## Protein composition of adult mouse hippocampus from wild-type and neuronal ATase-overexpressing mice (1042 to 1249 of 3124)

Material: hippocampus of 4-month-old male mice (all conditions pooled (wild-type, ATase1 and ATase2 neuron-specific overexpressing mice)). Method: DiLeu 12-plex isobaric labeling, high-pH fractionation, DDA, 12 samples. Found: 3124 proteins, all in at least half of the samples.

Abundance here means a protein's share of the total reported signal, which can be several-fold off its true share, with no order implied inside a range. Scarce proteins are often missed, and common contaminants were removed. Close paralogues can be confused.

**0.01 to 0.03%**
Abhd10 (Palmitoyl-protein thioesterase ABHD10, mitochondrial); Acad9 (Complex I assembly factor ACAD9, mitochondrial); Acadm (Medium-chain specific acyl-CoA dehydrogenase, mitochondrial); Acbd3 (Golgi resident protein GCP60); Actc1/Acta1 (Actin, alpha cardiac muscle 1); Actr1a (Alpha-centractin); Actr3b (Actin-related protein 3B); Adgrl1 (Adhesion G protein-coupled receptor L1); Akr7a2 (Aflatoxin B1 aldehyde reductase member 2); Aldh4a1 (Delta-1-pyrroline-5-carboxylate dehydrogenase, mitochondrial); Aldh7a1 (Alpha-aminoadipic semialdehyde dehydrogenase); Ampd2 (AMP deaminase 2); Ankrd28 (Serine/threonine-protein phosphatase 6 regulatory ankyrin repeat subunit A); Apmap (Adipocyte plasma membrane-associated protein); Armc6 (Armadillo repeat-containing protein 6); Arpc5 (Actin-related protein 2/3 complex subunit 5); Arrb1 (Beta-arrestin-1); Banf1 (Barrier-to-autointegration factor); Blvrb (Flavin reductase (NADPH)); Bmpr2 (Bone morphogenetic protein receptor type-2).
Bola2 (BolA-like protein 2); Bsg (Basigin); Cbr3 (Carbonyl reductase [NADPH] 3); Cdk18 (Cyclin-dependent kinase 18); Cdkl5 (Cyclin-dependent kinase-like 5); Celf2 (CUGBP Elav-like family member 2); Cep170 (Centrosomal protein of 170 kDa); Chm (Rab proteins geranylgeranyltransferase component A 1); Clta (Clathrin light chain A); Cltb (Clathrin light chain B); Cmas (N-acylneuraminate cytidylyltransferase); Coro1c (Coronin-1C); Coro7 (Coronin-7); Cox6b1 (Cytochrome c oxidase subunit 6B1); Cryl1 (Lambda-crystallin homolog); Cse1l (Exportin-2); Ctnnd1 (Catenin delta-1); Cttnbp2 (Cortactin-binding protein 2); Cyb5a (Cytochrome b5); Cyfip1 (Cytoplasmic FMR1-interacting protein 1).
Dgkz (Diacylglycerol kinase zeta); Dhrs1 (Dehydrogenase/reductase SDR family member 1); Dip2a (Disco-interacting protein 2 homolog A); Dlgap1 (Disks large-associated protein 1); Dlgap4 (Disks large-associated protein 4); Dpp10 (Inactive dipeptidyl peptidase 10); Dync1i1 (Cytoplasmic dynein 1 intermediate chain 1); Eci1 (Enoyl-CoA delta isomerase 1, mitochondrial); Eif2b4 (Translation initiation factor eIF2B subunit delta); Eif3b (Eukaryotic translation initiation factor 3 subunit B); Eif3l (Eukaryotic translation initiation factor 3 subunit L); Elavl1 (ELAV-like protein 1); Endod1 (Endonuclease domain-containing 1 protein); Epm2aip1 (EPM2A-interacting protein 1); Epn2 (Epsin-2); Erlin2 (Erlin-2); Etfdh (Electron transfer flavoprotein-ubiquinone oxidoreductase, mitochondrial); Evl (Ena/VASP-like protein); Exoc2 (Exocyst complex component 2); Exoc3 (Exocyst complex component 3).
Exoc8 (Exocyst complex component 8); Fam136a (Protein FAM136A); Fmnl1 (Formin-like protein 1); Fnta (Protein farnesyltransferase/geranylgeranyltransferase type-1 subunit alpha); Gaa (Lysosomal alpha-glucosidase); Gabra1 (Gamma-aminobutyric acid receptor subunit alpha-1); Gak (Cyclin-G-associated kinase); Get3 (ATPase GET3); Ggt7 (Glutathione hydrolase 7); Glo1 (Lactoylglutathione lyase); Gmpr (GMP reductase 1); Golga3 (Golgin subfamily A member 3); Gpc4 (Glypican-4); Gprc5b (G-protein coupled receptor family C group 5 member B); Gpsm1 (G-protein-signaling modulator 1); Grk2 (Beta-adrenergic receptor kinase 1); Grpel1 (GrpE protein homolog 1, mitochondrial); Gsta4 (Glutathione S-transferase A4); Habp4 (Intracellular hyaluronan-binding protein 4); Hcfc1 (Host cell factor 1).
Hibch (3-hydroxyisobutyryl-CoA hydrolase, mitochondrial); Hint1 (Adenosine 5'-monophosphoramidase HINT1); Hmgb1 (High mobility group protein B1); Hp1bp3 (Heterochromatin protein 1-binding protein 3); Hprt1 (Hypoxanthine-guanine phosphoribosyltransferase); Hras/Nras (GTPase HRas); Hsd17b11 (Estradiol 17-beta-dehydrogenase 11); Igsf21 (Immunoglobulin superfamily member 21); Kars1 (Lysine--tRNA ligase); Kcnd2 (A-type voltage-gated potassium channel KCND2); Kcnd3 (A-type voltage-gated potassium channel KCND3); Ksr1 (Kinase suppressor of Ras 1); Lactb2 (Endoribonuclease LACTB2); Lamc1 (Laminin subunit gamma-1); Letmd1 (LETM1 domain-containing protein 1); Lims1/Lims2 (LIM and senescent cell antigen-like-containing domain protein 1); Lrp1b (Low-density lipoprotein receptor-related protein 1B); Luc7l2 (Putative RNA-binding protein Luc7-like 2); Lypla2 (Acyl-protein thioesterase 2); Lyrm4 (LYR motif-containing protein 4).
Magi2 (Membrane-associated guanylate kinase, WW and PDZ domain-containing protein 2); Mapk10/Mapk9/Mapk8 (Mitogen-activated protein kinase 10); Mapk8ip3 (C-Jun-amino-terminal kinase-interacting protein 3); Mat2b (Methionine adenosyltransferase 2 subunit beta); Mff (Mitochondrial fission factor); Mpp3 (MAGUK p55 subfamily member 3); Mpst (3-mercaptopyruvate sulfurtransferase); Mras (Ras-related protein M-Ras); Mri1 (Methylthioribose-1-phosphate isomerase); Msn (Moesin); Mtch1 (Mitochondrial carrier homolog 1); Myh11 (Myosin-11); Naxd (ATP-dependent (S)-NAD(P)H-hydrate dehydratase); Ndufb9 (NADH dehydrogenase [ubiquinone] 1 beta subcomplex subunit 9); Ndufc2 (NADH dehydrogenase [ubiquinone] 1 subunit C2); Ndufs4 (NADH dehydrogenase [ubiquinone] iron-sulfur protein 4, mitochondrial); Necab2 (N-terminal EF-hand calcium-binding protein 2); Neo1 (Neogenin); Nf1 (Neurofibromin); Nipsnap1 (Protein NipSnap homolog 1).
Nisch (Nischarin); Nme2 (Nucleoside diphosphate kinase B); Nploc4 (Nuclear protein localization protein 4 homolog); Ola1 (Obg-like ATPase 1); Omg (Oligodendrocyte-myelin glycoprotein); Osbp (Oxysterol-binding protein 1); Pacsin2 (Protein kinase C and casein kinase substrate in neurons protein 2); Pafah1b2 (Platelet-activating factor acetylhydrolase IB subunit alpha2); Park7 (Parkinson disease protein 7 homolog); Pck2 (Phosphoenolpyruvate carboxykinase [GTP], mitochondrial); Pcsk1n (ProSAAS); Pcyox1 (Prenylcysteine oxidase 1); Pdk1 ([Pyruvate dehydrogenase (acetyl-transferring)] kinase isozyme 1, mitochondrial); Pdp1 ([Pyruvate dehydrogenase [acetyl-transferring]]-phosphatase 1, mitochondrial); Pdpk1 (3-phosphoinositide-dependent protein kinase 1); Pex14 (Peroxisomal membrane protein PEX14); Pgm3 (Phosphoacetylglucosamine mutase); Pip4k2a (Phosphatidylinositol 5-phosphate 4-kinase type-2 alpha); Plcl1 (Inactive phospholipase C-like protein 1); Pld3 (5'-3' exonuclease PLD3).
Plpbp (Pyridoxal phosphate homeostasis protein); Plppr4 (Phospholipid phosphatase-related protein type 4); Pnn (Pinin); Pnpo (Pyridoxine-5'-phosphate oxidase); Poldip2 (Polymerase delta-interacting protein 2); Ppa1 (Inorganic pyrophosphatase); Ppat (Amidophosphoribosyltransferase); Ppp1r12a (Protein phosphatase 1 regulatory subunit 12A); Prdx1 (Peroxiredoxin-1); Prdx3 (Thioredoxin-dependent peroxide reductase, mitochondrial); Prkaca (cAMP-dependent protein kinase catalytic subunit alpha); Prpsap2 (Phosphoribosyl pyrophosphate synthase-associated protein 2); Prrc2a (Protein PRRC2A); Psip1 (PC4 and SFRS1-interacting protein); Psma2 (Proteasome subunit alpha type-2); Psme1 (Proteasome activator complex subunit 1); Rab3gap2 (Rab3 GTPase-activating protein non-catalytic subunit); Rdx (Radixin); Rin1 (Ras and Rab interactor 1); Robo2 (Roundabout homolog 2).
Rpl8 (Large ribosomal subunit protein uL2); Rps16 (Small ribosomal subunit protein uS9); Rps18 (Small ribosomal subunit protein uS13); Rps19 (Small ribosomal subunit protein eS19); Rps5 (Small ribosomal subunit protein uS7); RTRAF (RNA transcription, translation and transport factor protein); Sacm1l (Phosphatidylinositol-3-phosphatase SAC1); Scg2 (Secretogranin-2); Sel1l (Protein sel-1 homolog 1); Selenbp2/Selenbp1 (Selenium-binding protein 2); Sez6l2 (Seizure 6-like protein 2); Shroom2 (Protein Shroom2); Slc12a2 (Solute carrier family 12 member 2); Slc25a1 (Tricarboxylate transport protein, mitochondrial); Slc27a1 (Long-chain fatty acid transport protein 1); Slc39a6 (Zinc transporter ZIP6); Slk (STE20-like serine/threonine-protein kinase); Snrpd2 (Small nuclear ribonucleoprotein Sm D2); Snx3 (Sorting nexin-3); Srgap2 (SLIT-ROBO Rho GTPase-activating protein 2).
Srrt (Serrate RNA effector molecule homolog); Srsf10 (Serine/arginine-rich splicing factor 10); Stip1 (Stress-induced-phosphoprotein 1); Strap (Serine-threonine kinase receptor-associated protein); Stx12 (Syntaxin-12); Sugt1 (Protein SGT1 homolog); Syt7 (Synaptotagmin-7); Thrap3 (Thyroid hormone receptor-associated protein 3); Timm44 (Mitochondrial import inner membrane translocase subunit TIM44); Timm9 (Mitochondrial import inner membrane translocase subunit Tim9); Tjp1 (Tight junction protein 1); Tmed2 (Transmembrane emp24 domain-containing protein 2); Tmem65 (Transmembrane protein 65); Tnc (Tenascin); Tomm70 (Mitochondrial import receptor subunit TOM70); Tsn (Translin); Tspan2 (Tetraspanin-2); Twf1 (Twinfilin-1); Txnl1 (Thioredoxin-like protein 1); Txnrd1 (Thioredoxin reductase 1, cytoplasmic).
Uba2 (SUMO-activating enzyme subunit 2); Ube2z (Ubiquitin-conjugating enzyme E2 Z); Ube4a (Ubiquitin conjugation factor E4 A); Uqcrh (Cytochrome b-c1 complex subunit 6, mitochondrial); Vps11 (Vacuolar protein sorting-associated protein 11 homolog); Vps51 (Vacuolar protein sorting-associated protein 51 homolog); Ywhab (14-3-3 protein beta/alpha); Zfr (Zinc finger RNA-binding protein).